== PC O-42:7 ==

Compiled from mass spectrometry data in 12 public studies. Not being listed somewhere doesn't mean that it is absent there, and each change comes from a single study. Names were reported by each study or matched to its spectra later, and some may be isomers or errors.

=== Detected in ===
  liver (Mus musculus) | 4 studies
  blood plasma (Mus musculus) | 2 studies
  HEK293 cells (Homo sapiens) | 1 study
  BT-549 cells (Homo sapiens) | 1 study
  MIA PaCa-2 cells (Homo sapiens) | 1 study
  blood plasma (Homo sapiens) | 1 study
  HT-1080 cells (Homo sapiens) | 1 study
  ear skin (Mus musculus) | 1 study
  kidney (Mus musculus) | 1 study
  small intestine (Mus musculus) | 1 study
  testis (Mus musculus) | 1 study
  heart (Mus musculus) | 1 study
  heart ventricle (Mus musculus) | 1 study

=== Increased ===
  blood plasma of 26-week-old female mice | alkylglycerol diet vs standard chow, in dilated cardiomyopathy | 4.9-fold (n=7)
  blood plasma of 26-week-old female mice | alkylglycerol diet vs standard chow, in non-transgenic mice | 4.3-fold (n=11)
  blood plasma of 26-week-old male mice | alkylglycerol diet vs standard chow, in dilated cardiomyopathy | 3.7-fold (n=8)
  testis of 8-10 week old male C57BL/6J mice | Fads2 knockout vs wild type | 2.1-fold (n=3)

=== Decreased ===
  blood plasma of adult male FVB/NJ mice | streptozotocin-induced diabetes (16 weeks) vs non-diabetic vehicle | 2.1-fold (n=6)
  ventricles of approximately 20-week-old female FVB/N mice | caPI3K transgene (heterozygous) vs non-transgenic, females | 1.6-fold (n=9)